Whole-cell proteome changes in human HEK293 Flp-In T-REx cells expressing L444P glucocerebrosidase versus empty vector

The L444P substitution misfolds glucocerebrosidase (GBA1), a lysosomal glucosylceramide-degrading enzyme, and causes severe Gaucher disease. Doxycycline-inducible V5-FLAG-tagged L444P GCase was expressed for 48 h in human HEK293 Flp-In T-REx cells, and whole-cell proteomes were compared with empty-vector cells.

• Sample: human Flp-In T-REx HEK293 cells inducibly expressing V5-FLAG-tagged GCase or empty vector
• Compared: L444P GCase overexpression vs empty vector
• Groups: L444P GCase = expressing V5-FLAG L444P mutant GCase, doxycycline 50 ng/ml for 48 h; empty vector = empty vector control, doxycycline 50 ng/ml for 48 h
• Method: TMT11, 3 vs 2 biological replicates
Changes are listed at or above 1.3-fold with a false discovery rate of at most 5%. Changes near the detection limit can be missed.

Of 6733 proteins compared, 141 were higher and 124 lower in “L444P GCase” than in “empty vector”.

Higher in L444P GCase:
symbol,protein_id,protein,fold,replicates_agreeing
GBA,A0A0G2JLB3,Glucosylceramidase,3.5×,3/3
GSTM2,E9PHN7,Glutathione S-transferase Mu 2,3.1×,3/3
HSPA5,P11021,Endoplasmic reticulum chaperone BiP,2.5×,3/3
PTBP2,Q9UKA9,Polypyrimidine tract-binding protein 2,2.3×,3/3
PDIA4,P13667,Protein disulfide-isomerase A4,2.3×,3/3
CRELD2,Q6UXH1,Protein disulfide isomerase CRELD2,2.2×,3/3
HSP90B1,P14625,Endoplasmin,2.1×,3/3
CRELD1,Q96HD1,Protein disulfide isomerase CRELD1,2.1×,3/3
PRXL2A,Q9BRX8,Peroxiredoxin-like 2A,2.1×,3/3
PLCH1,Q4KWH8,"1-phosphatidylinositol 4,5-bisphosphate phosphodiesterase eta-1",2×,3/3
HYOU1,Q9Y4L1,Hypoxia up-regulated protein 1,1.9×,3/3
SLC39A14,Q15043,Metal cation symporter ZIP14,1.9×,3/3
HERPUD1,Q15011,Homocysteine-responsive endoplasmic reticulum-resident ubiquitin-like domain member 1 protein,1.9×,3/3
CDK6,Q00534,Cyclin-dependent kinase 6,1.8×,3/3
UBXN8,A0A087WT23,UBX domain-containing protein 8,1.8×,3/3
MAD2L1,Q13257,Mitotic spindle assembly checkpoint protein MAD2A,1.7×,3/3
PGRMC2,O15173,Membrane-associated progesterone receptor component 2,1.7×,3/3
ZNF503,Q96F45,Zinc finger protein 503,1.7×,3/3
FDFT1,P37268,Squalene synthase,1.7×,3/3
HSPA13,P48723,Heat shock 70 kDa protein 13,1.7×,3/3
CXADR,P78310,Coxsackievirus and adenovirus receptor,1.7×,3/3
RNF14,Q9UBS8,E3 ubiquitin-protein ligase RNF14,1.7×,3/3
HSD17B8,Q92506,(3R)-3-hydroxyacyl-CoA dehydrogenase,1.7×,3/3
SDF2L1,Q9HCN8,Stromal cell-derived factor 2-like protein 1,1.7×,3/3
MNT,Q99583,Max-binding protein MNT,1.7×,3/3
HOXB9,P17482,Homeobox protein Hox-B9,1.7×,3/3
CYBA,P13498,Cytochrome b-245 light chain,1.7×,3/3
PDIA6,Q15084,Protein disulfide-isomerase A6,1.6×,3/3
MANF,A8K878,Mesencephalic astrocyte-derived neurotrophic factor,1.6×,3/3
STMN3,A0A0J9YW36,Stathmin-3,1.6×,3/3
NDRG2,G3V4S9,Protein NDRG2,1.6×,3/3
BRAT1,Q6PJG6,Integrator complex assembly factor BRAT1,1.6×,3/3
IAH1,H7C5G1,Isoamyl acetate-hydrolyzing esterase 1 homolog,1.6×,3/3
P4HB,H7BZ94,Protein disulfide-isomerase,1.6×,3/3
CARS1,P49589,"Cysteine--tRNA ligase, cytoplasmic",1.6×,3/3
NUS1,Q96E22,Dehydrodolichyl diphosphate synthase complex subunit NUS1,1.6×,3/3
PDE5A,G5E9C5,Phosphodiesterase,1.5×,3/3
CCDC167,Q9P0B6,Coiled-coil domain-containing protein 167,1.5×,3/3
ZNHIT1,O43257,Zinc finger HIT domain-containing protein 1,1.5×,3/3
FKBP2,P26885,Peptidyl-prolyl cis-trans isomerase FKBP2,1.5×,3/3
DLD,P09622,"Dihydrolipoyl dehydrogenase, mitochondrial",1.5×,3/3
FIS1,Q9Y3D6,Mitochondrial fission 1 protein,1.5×,3/3
MFAP3,P55082,Microfibril-associated glycoprotein 3,1.5×,3/3
CAP2,E9PDI2,Adenylyl cyclase-associated protein,1.5×,3/3
C15ORF39,H3BMJ2,Chromosome 15 open reading frame 39,1.5×,3/3
NAGA,P17050,Alpha-N-acetylgalactosaminidase,1.5×,3/3
UBE2J2,B1AMF0,Ubiquitin-conjugating enzyme E2 J2,1.5×,3/3
PPIB,P23284,Peptidyl-prolyl cis-trans isomerase B,1.5×,3/3
DNAJC3,Q13217,DnaJ homolog subfamily C member 3,1.5×,3/3
FAM118A,Q9NWS6,Protein FAM118A,1.5×,3/3
DNAJB11,Q9UBS4,DnaJ homolog subfamily B member 11,1.5×,3/3
CBLB,B5MC15,"Cas-Br-M (Murine) ecotropic retroviral transforming sequence b, isoform CRA_a",1.5×,3/3
HMGCS1,Q01581,"Hydroxymethylglutaryl-CoA synthase, cytoplasmic",1.5×,3/3
TRABD,J3KPT4,TraB domain-containing protein,1.5×,3/3
ACO2,A2A274,"Aconitate hydratase, mitochondrial",1.5×,3/3
INTS11,Q5TA45,Integrator complex subunit 11,1.4×,3/3
ADSL,P30566,Adenylosuccinate lyase,1.4×,3/3
SND1,H7C597,Staphylococcal nuclease domain-containing protein 1,1.4×,3/3
PGD,P52209,"6-phosphogluconate dehydrogenase, decarboxylating",1.4×,3/3
MCAT,Q8IVS2,"Malonyl-CoA-acyl carrier protein transacylase, mitochondrial",1.4×,3/3
HSD17B7,P56937,3-keto-steroid reductase/17-beta-hydroxysteroid dehydrogenase 7,1.4×,3/3
DEGS1,O15121,Sphingolipid delta(4)-desaturase DES1,1.4×,3/3
NFRKB,Q6P4R8,Nuclear factor related to kappa-B-binding protein,1.4×,3/3
ANXA5,P08758,Annexin A5,1.4×,3/3
NUP50,Q9UKX7,Nuclear pore complex protein Nup50,1.4×,3/3
PMM1,Q92871,Phosphomannomutase 1,1.4×,3/3
STK19,A0A140T8X5,Serine/threonine-protein kinase 19,1.4×,3/3
TTC38,Q5R3I4,Tetratricopeptide repeat protein 38,1.4×,3/3
ARLN,Q8WVX3,Sarcoplasmic/endoplasmic reticulum calcium ATPase regulator ARLN,1.4×,3/3
DESI1,Q6ICB0,Desumoylating isopeptidase 1,1.4×,3/3
SSR2,P43308,Translocon-associated protein subunit beta,1.4×,3/3
PRKCZ,Q05513,Protein kinase C zeta type,1.4×,3/3
FOXRED2,Q8IWF2,FAD-dependent oxidoreductase domain-containing protein 2,1.4×,3/3
TCF7L2,A0A0A0MTL7,Transcription factor 7-like 2,1.4×,3/3
BBS7,Q8IWZ6,BBSome complex member BBS7,1.4×,3/3
HSPA1L,P34931,Heat shock 70 kDa protein 1-like,1.4×,3/3
NUDT15,Q9NV35,Nucleotide triphosphate diphosphatase NUDT15,1.4×,3/3
PPT2,A0A024RCQ8,"HCG1999928, isoform CRA_a",1.4×,3/3
DDI2,Q5TDH0,Protein DDI1 homolog 2,1.4×,3/3
CALR,P27797,Calreticulin,1.4×,3/3
MKL1,W0Z7M9,MKL/myocardin-like protein 1,1.4×,3/3
CCNA2,P20248,Cyclin-A2,1.4×,3/3
CTH,P32929,Cystathionine gamma-lyase,1.4×,3/3
TTC33,Q6PID6,Tetratricopeptide repeat protein 33,1.4×,3/3
UBE2H,C9JZY6,Ubiquitin-conjugating enzyme E2 H,1.4×,3/3
ASAH1,E7EMM4,Acid ceramidase,1.4×,3/3
SDHAF3,Q9NRP4,"Succinate dehydrogenase assembly factor 3, mitochondrial",1.4×,3/3
FAM199X,Q6PEV8,Protein FAM199X,1.4×,3/3
DPAGT1,Q9H3H5,UDP-N-acetylglucosamine--dolichyl-phosphate N-acetylglucosaminephosphotransferase,1.4×,3/3
UBL7,Q96S82,Ubiquitin-like protein 7,1.4×,3/3
DNA2,F8VR31,DNA replication ATP-dependent helicase/nuclease DNA2,1.4×,3/3
SPON1,Q9HCB6,Spondin-1,1.4×,3/3
TMEM199,J3KS81,Transmembrane protein 199,1.4×,3/3
AFG2A,Q8NB90,ATPase family gene 2 protein homolog A,1.4×,3/3
GTPBP1,O00178,GTP-binding protein 1,1.4×,3/3
SSR3,C9JA28,Translocon-associated protein subunit gamma,1.4×,3/3
KCTD15,Q96SI1,BTB/POZ domain-containing protein KCTD15,1.4×,3/3
NEU1,Q99519,Sialidase-1,1.4×,3/3
TTLL12,Q14166,Tubulin--tyrosine ligase-like protein 12,1.4×,3/3
PUS7,Q96PZ0,Pseudouridylate synthase 7 homolog,1.4×,3/3
RTN4,Q9NQC3,Reticulon-4,1.3×,3/3
SLC29A1,Q99808,Equilibrative nucleoside transporter 1,1.3×,3/3
BCAP29,B7Z2L0,B-cell receptor-associated protein 29,1.3×,3/3
RABL2A,Q9UBK7,Rab-like protein 2A,1.3×,3/3
GGA1,Q9UJY5,ADP-ribosylation factor-binding protein GGA1,1.3×,3/3
ITSN1,Q15811,Intersectin-1,1.3×,3/3
ASNS,P08243,Asparagine synthetase [glutamine-hydrolyzing],1.3×,3/3
THEM4,Q5T1C6,Acyl-coenzyme A thioesterase THEM4,1.3×,3/3
ZSCAN21,G3V1M0,Putative uncharacterized protein DKFZp686H10254,1.3×,3/3
CANX,P27824,Calnexin,1.3×,3/3
DACH1,Q9UI36,Dachshund homolog 1,1.3×,3/3
TES,Q9UGI8,Testin,1.3×,3/3
EDEM3,Q9BZQ6,ER degradation-enhancing alpha-mannosidase-like protein 3,1.3×,3/3
SATB2,C9JR56,DNA-binding protein SATB,1.3×,3/3
CCAR2,Q8N163,Cell cycle and apoptosis regulator protein 2,1.3×,3/3
PRDM2,Q13029,PR domain zinc finger protein 2,1.3×,3/3
SCD,O00767,Stearoyl-CoA desaturase,1.3×,3/3
ACADS,E9PE82,"Short-chain-specific acyl-CoA dehydrogenase, mitochondrial",1.3×,3/3
APOL2,J3KQL8,Apolipoprotein L2,1.3×,3/3
CDK5,Q00535,Cyclin-dependent kinase 5,1.3×,3/3
FAM193B,H0YCX2,Protein FAM193B,1.3×,3/3
ARFGAP3,H0Y6A0,ADP-ribosylation factor GTPase-activating protein 3,1.3×,3/3
MKLN1,Q9UL63,Muskelin,1.3×,3/3
MIEF1,B0QY95,Mitochondrial dynamics protein MID51,1.3×,3/3
CDCA2,Q69YH5,Cell division cycle-associated protein 2,1.3×,3/3
ATXN10,Q9UBB4,Ataxin-10,1.3×,3/3
SRM,P19623,Spermidine synthase,1.3×,3/3
ALDH1A2,O94788,Retinal dehydrogenase 2,1.3×,3/3
RANGAP1,P46060,Ran GTPase-activating protein 1,1.3×,3/3
IDI1,Q13907,Isopentenyl-diphosphate Delta-isomerase 1,1.3×,3/3
NUB1,H3BM14,NEDD8 ultimate buster 1,1.3×,3/3
ATP5J2,G3V325,Protein ATP5J2-PTCD1,1.3×,3/3
LRRC47,Q8N1G4,Leucine-rich repeat-containing protein 47,1.3×,3/3
TRMU,O75648,Mitochondrial tRNA-specific 2-thiouridylase 1,1.3×,3/3
LAMC1,P11047,Laminin subunit gamma-1,1.3×,3/3
SLC33A1,O00400,Acetyl-coenzyme A transporter 1,1.3×,3/3
UTP14A,Q9BVJ6,U3 small nucleolar RNA-associated protein 14 homolog A,1.3×,3/3
BAIAP2L1,Q9UHR4,BAR/IMD domain-containing adapter protein 2-like 1,1.3×,3/3
EP300,Q09472,Histone acetyltransferase p300,1.3×,3/3
GPAT4,Q86UL3,Glycerol-3-phosphate acyltransferase 4,1.3×,3/3
ATRAID,C9JA62,All-trans retinoic acid-induced differentiation factor,1.3×,3/3

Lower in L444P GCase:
symbol,accession,protein,fold,replicates_agreeing
BST2,Q10589,Bone marrow stromal antigen 2,7.4×,3/3
HSPB1,P04792,Heat shock protein beta-1,5.3×,3/3
CRABP2,P29373,Cellular retinoic acid-binding protein 2,4.7×,3/3
SCIN,Q9Y6U3,Scinderin,3.5×,3/3
SQOR,Q9Y6N5,"Sulfide:quinone oxidoreductase, mitochondrial",3.5×,3/3
KCTD12,Q96CX2,BTB/POZ domain-containing protein KCTD12,2.7×,3/3
MAPK13,O15264,Mitogen-activated protein kinase 13,2.7×,3/3
GK,P32189,Glycerol kinase,2.5×,3/3
KRT19,P08727,"Keratin, type I cytoskeletal 19",2.3×,3/3
DPYSL3,Q14195,Dihydropyrimidinase-related protein 3,2.3×,3/3
GYG1,P46976,Glycogenin-1,2.1×,3/3
AS3MT,Q9HBK9,Arsenite methyltransferase,2.1×,3/3
POGLUT2,Q6UW63,Protein O-glucosyltransferase 2,2×,3/3
CAVIN1,Q6NZI2,Caveolae-associated protein 1,2×,3/3
RFTN1,G3XAJ6,"Raft-linking protein, isoform CRA_c",2×,3/3
GPX4,A0A087WT12,Glutathione peroxidase,1.9×,3/3
ZNF239,Q16600,Zinc finger protein 239,1.9×,3/3
CA2,P00918,Carbonic anhydrase 2,1.9×,3/3
MAP7D2,Q96T17,MAP7 domain-containing protein 2,1.9×,3/3
CLU,P10909,Clusterin,1.9×,3/3
OXCT1,P55809,"Succinyl-CoA:3-ketoacid coenzyme A transferase 1, mitochondrial",1.8×,3/3
KRT8,P05787,"Keratin, type II cytoskeletal 8",1.8×,3/3
DYNLT3,A6NGJ0,Dynein light chain Tctex-type 3,1.8×,3/3
FTL,P02792,Ferritin light chain,1.8×,3/3
DTX3L,Q8TDB6,E3 ubiquitin-protein ligase DTX3L,1.7×,3/3
HDHD5,Q9BXW7,Haloacid dehalogenase-like hydrolase domain-containing 5,1.7×,3/3
H2AX,P16104,Histone H2AX,1.7×,3/3
EEF1A2,Q05639,Elongation factor 1-alpha 2,1.7×,3/3
PALM,O75781,Paralemmin-1,1.7×,3/3
LPCAT2,Q7L5N7,Lysophosphatidylcholine acyltransferase 2,1.7×,3/3
UGGT2,Q9NYU1,UDP-glucose:glycoprotein glucosyltransferase 2,1.7×,3/3
ING1,A0A0C4DFW2,Inhibitor of growth protein,1.7×,3/3
FUT11,Q495W5,GDP-fucose protein O-fucosyltransferase 4,1.6×,3/3
BID,P55957,BH3-interacting domain death agonist,1.6×,3/3
ATN1,P54259,Atrophin-1,1.6×,3/3
NAXD,Q8IW45,ATP-dependent (S)-NAD(P)H-hydrate dehydratase,1.6×,3/3
MTCL2,O94964,Microtubule cross-linking factor 2,1.6×,3/3
FAS,P25445,Tumor necrosis factor receptor superfamily member 6,1.6×,3/3
JUN,P05412,Transcription factor Jun,1.6×,3/3
SLFN5,Q08AF3,Schlafen family member 5,1.6×,3/3
FSCN1,Q16658,Fascin,1.6×,3/3
MICAL3,Q7RTP6,[F-actin]-monooxygenase MICAL3,1.6×,3/3
CNTN1,Q12860,Contactin-1,1.5×,3/3
KRT18,P05783,"Keratin, type I cytoskeletal 18",1.5×,3/3
SQSTM1,Q13501,Sequestosome-1,1.5×,3/3
DCXR,J3KS22,L-xylulose reductase,1.5×,3/3
GPRASP2,Q96D09,G-protein coupled receptor-associated sorting protein 2,1.5×,3/3
ENO2,P09104,Gamma-enolase,1.5×,3/3
RNF126,K7EIY6,E3 ubiquitin-protein ligase RNF126,1.5×,3/3
MED13,J3QRB7,Mediator of RNA polymerase II transcription subunit 13,1.5×,3/3
SDC2,E7ESK6,Syndecan,1.5×,3/3
GNAO1,P09471,Guanine nucleotide-binding protein G(o) subunit alpha,1.5×,3/3
CDC42EP4,Q9H3Q1,Cdc42 effector protein 4,1.5×,3/3
BCL2L13,A0A087WTL4,Bcl-2-like protein 13,1.5×,3/3
LASP1,Q14847,LIM and SH3 domain protein 1,1.5×,3/3
EFNB2,P52799,Ephrin-B2,1.5×,3/3
HMGB2,P26583,High mobility group protein B2,1.5×,3/3
GIT2,Q14161,ARF GTPase-activating protein GIT2,1.4×,3/3
ARID3A,Q99856,AT-rich interactive domain-containing protein 3A,1.4×,3/3
ACAD11,Q709F0,Acyl-CoA dehydrogenase family member 11,1.4×,3/3
NSUN2,Q08J23,RNA cytosine C(5)-methyltransferase NSUN2,1.4×,3/3
MOXD1,Q6UVY6,DBH-like monooxygenase protein 1,1.4×,3/3
KIF5C,O60282,Kinesin heavy chain isoform 5C,1.4×,3/3
FMR1,Q06787,Fragile X messenger ribonucleoprotein 1,1.4×,3/3
RAB23,Q9ULC3,Ras-related protein Rab-23,1.4×,3/3
DLG5,Q8TDM6,Disks large homolog 5,1.4×,3/3
DNM1,A0A0D9SFB1,Dynamin-1,1.4×,3/3
DDB2,Q92466,DNA damage-binding protein 2,1.4×,3/3
ERCC5,A0A087WUH0,DNA repair protein-complementing XP-G cells,1.4×,3/3
CA13,Q8N1Q1,Carbonic anhydrase 13,1.4×,3/3
CDC34,P49427,Ubiquitin-conjugating enzyme E2 R1,1.4×,3/3
NEBL,O76041,Nebulette,1.4×,3/3
TUBGCP3,Q96CW5,Gamma-tubulin complex component 3,1.4×,3/3
ELP4,G5E9D4,"Elongation protein 4 homolog (S. cerevisiae), isoform CRA_b",1.4×,3/3
C15orf38-AP3S2,A0A0A6YYH1,Protein C15orf38-AP3S2,1.4×,3/3
NUCKS1,Q9H1E3,Nuclear ubiquitous casein and cyclin-dependent kinase substrate 1,1.4×,3/3
PPP4R4,Q6NUP7,Serine/threonine-protein phosphatase 4 regulatory subunit 4,1.4×,3/3
ARHGEF6,Q15052,Rho guanine nucleotide exchange factor 6,1.4×,3/3
ME1,P48163,NADP-dependent malic enzyme,1.4×,3/3
CKB,P12277,Creatine kinase B-type,1.4×,3/3
SCD5,Q86SK9,Stearoyl-CoA desaturase 5,1.4×,3/3
MKI67,P46013,Proliferation marker protein Ki-67,1.4×,3/3
PNPLA2,Q96AD5,Patatin-like phospholipase domain-containing protein 2,1.4×,3/3
SRC,P12931,Proto-oncogene tyrosine-protein kinase Src,1.4×,3/3
NOVA2,Q9UNW9,RNA-binding protein Nova-2,1.4×,3/3
ABCB1,P08183,ATP-dependent translocase ABCB1,1.4×,3/3
HECA,Q9UBI9,Headcase protein homolog,1.4×,3/3
AKR7A2,H3BLU7,Aflatoxin B1 aldehyde reductase member 2,1.4×,3/3
MAN2A1,Q16706,Alpha-mannosidase 2,1.4×,3/3
HCCS,P53701,Holocytochrome c-type synthase,1.4×,3/3
UNK,Q9C0B0,RING finger protein unkempt homolog,1.4×,3/3
IRS2,Q9Y4H2,Insulin receptor substrate 2,1.4×,3/3
EIF4A2,Q14240,Eukaryotic initiation factor 4A-II,1.4×,3/3
RBP1,A0A0A0MQT0,"Retinol binding protein 1, cellular",1.4×,3/3
MACROD1,Q9BQ69,ADP-ribose glycohydrolase MACROD1,1.3×,3/3
ARHGDIA,P52565,Rho GDP-dissociation inhibitor 1,1.3×,3/3
REEP2,Q9BRK0,Receptor expression-enhancing protein 2,1.3×,3/3
L3HYPDH,Q96EM0,Trans-3-hydroxy-L-proline dehydratase,1.3×,3/3
ARHGEF7,B1ALK7,Rho guanine nucleotide exchange factor 7,1.3×,3/3
PRDX2,P32119,Peroxiredoxin-2,1.3×,3/3
STK24,B4DR80,Serine/threonine-protein kinase 24,1.3×,3/3
RABGAP1,Q9Y3P9,Rab GTPase-activating protein 1,1.3×,3/3
CASP7,A0A0A0MRL7,Caspase-7,1.3×,3/3
SLC27A2,O14975,Long-chain fatty acid transport protein 2,1.3×,3/3
BRI3BP,Q8WY22,BRI3-binding protein,1.3×,3/3
CUL4A,Q13619,Cullin-4A,1.3×,3/3
CC2D1A,Q6P1N0,Coiled-coil and C2 domain-containing protein 1A,1.3×,3/3
ELP5,I3L1Q3,Elongator complex protein 5,1.3×,3/3
SAMHD1,Q9Y3Z3,Deoxynucleoside triphosphate triphosphohydrolase SAMHD1,1.3×,3/3
RACGAP1,Q9H0H5,Rac GTPase-activating protein 1,1.3×,3/3
CRAT,P43155,Carnitine O-acetyltransferase,1.3×,3/3
ACOX1,Q15067,Peroxisomal acyl-coenzyme A oxidase 1,1.3×,3/3
ZC2HC1A,Q96GY0,Zinc finger C2HC domain-containing protein 1A,1.3×,3/3
FARP1,C9JME2,"FERM, RhoGEF and pleckstrin domain-containing protein 1",1.3×,3/3
ACSF2,E9PF16,"Acyl-CoA synthetase family member 2, mitochondrial",1.3×,3/3
BCAM,A0A087WXM8,Basal cell adhesion molecule,1.3×,3/3
CCP110,O43303,Centriolar coiled-coil protein of 110 kDa,1.3×,3/3
SULT1A1,P50225,Sulfotransferase 1A1,1.3×,3/3
IPO5,O00410,Importin-5,1.3×,3/3
SMS,P52788,Spermine synthase,1.3×,3/3
WDR1,O75083,WD repeat-containing protein 1,1.3×,3/3
CCBL1,B7Z4W5,"Cysteine conjugate-beta lyase cytoplasmic (Glutamine transaminase K, kyneurenine aminotransferase), isoform CRA_b",1.3×,3/3
PLS3,P13797,Plastin-3,1.3×,3/3
HP1BP3,Q5SSJ5,Heterochromatin protein 1-binding protein 3,1.3×,3/3

Increased proteins include ER chaperones and unfolded-protein-response targets such as BiP, endoplasmin, PDIA4, CRELD1, CRELD2, HERPUD1, HSPA13 and MANF. Among the decreases are BST2, HSPB1, CRABP2, scinderin and the keratins KRT19 and KRT8; most of these shifts also occur with the wild-type and E326K constructs, so they are not specific to the L444P mutation.